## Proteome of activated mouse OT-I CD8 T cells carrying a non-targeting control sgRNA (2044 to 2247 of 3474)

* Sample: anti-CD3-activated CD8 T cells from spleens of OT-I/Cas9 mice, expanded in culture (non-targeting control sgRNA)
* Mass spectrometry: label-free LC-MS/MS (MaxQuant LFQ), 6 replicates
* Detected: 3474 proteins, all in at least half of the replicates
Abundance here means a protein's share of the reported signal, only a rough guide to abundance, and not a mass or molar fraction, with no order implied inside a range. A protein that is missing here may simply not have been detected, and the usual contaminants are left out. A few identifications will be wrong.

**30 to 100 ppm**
* Aak1
* Abt1
* Acot13
* Acsl5
* Actn1
* Add1
* Adi1
* Ampd2
* Ap1b1
* Ap3b1
* Ap3d1
* Apool
* Aqr
* Arfgap1
* Arih1
* Arrb1
* Asl
* Atp6v1d
* Bacc1
* Bak1
* Bbc3
* Bcat1
* Camk2g
* Ccdc86
* Chchd4
* Chd1
* Commd3
* Comtd1
* Cops3
* Cryzl1
* Ctbp1
* Ctnnbl1
* Cul1
* Cul4b
* Dbt
* Dctn3
* Ddx41
* Ddx52
* Decr1
* Degs1
* Dnajc1
* Dnpep
* Dpf2
* Dtd1
* Dtx3l
* Dync1i2
* Ech1
* Eif2b2
* Eif2b4
* Eif4g3
* Endod1
* Enoph1
* Ensa
* Epb41
* Epb41l2
* Eps15l1
* Exosc2
* Exosc8
* Fam177a1
* Fam98a
* Fbxl8
* Fis1
* Fkbp15
* Fli1
* Fndc3a
* Fosl2
* Gemin5
* Get3
* Gk
* Gmppa
* Gna13
* Gng12
* Gopc
* Hexim1
* Iars2
* Igbp1
* Il2rg
* Incenp
* Ist1
* Kifc1
* Kti12
* Larp4b
* Lime1
* Llph
* Lpp
* Man2b1
* Mapk3
* Mcmbp
* Med4
* Micos13
* Mpst
* Mre11
* Mrfap1
* Mrpl10
* Mrpl13
* Mrpl19
* Mrpl2
* Mrpl21
* Mrpl22
* Mrpl23
* Mrpl28
* Mrpl39
* Mrps11
* Mrps12
* Mrps23
* Mrps28
* Mrps30
* Mrps5
* Mrps7
* Mta3
* Myef2
* Myo9b
* Nbeal2
* Nfs1
* Nln
* Nop9
* Npepl1
* Nrdc
* Ntan1
* Nubp2
* Nudt9
* Nup107
* Nvl
* Oga
* Opa1
* Otud6b
* Padi2
* Paip2
* Patl1
* Pde12
* Pdxk
* Pex14
* Pgrmc1
* Pgrmc2
* Pik3r1
* Plekho2
* Plpbp
* Pold2
* Polr1b
* Polr2c
* Ppih
* Ppp3r1
* Prpf38a
* Psd4
* Ptprcap
* Pus7
* Qki
* Rabep2
* Rad21
* Rad23a
* Rbm15
* Rbm26
* Rbm38/Rbm24
* Rbx1
* Rela
* Reps1
* Rexo4
* Rfc1
* Rif1
* Riok1
* Rnf213
* Rpe
* Rpf1
* Rsl24d1
* Runx2
* Sco2
* Shc1
* Sin3a
* Sirt2
* Slc25a22
* Slc25a24
* Slc4a7
* Smc5
* Snap29
* Snip1
* Spag9
* Spp1
* Spryd4
* Strn
* Stt3a
* Stx7
* Surf6
* Suv39h1
* Tbc1d10c
* Tfdp1
* Tmem30a
* Tollip
* Tpd52
* Tradd
* Trappc3
* Tubg1/Tubg2
* Tut1
* Ube2s
* Ubqln2
* Ubxn4
* Ufd1
* Utp3
* Vps29
* Vta1
* Vwa5a
* Wdr82
* Xab2
* Xrcc6
* Zcchc8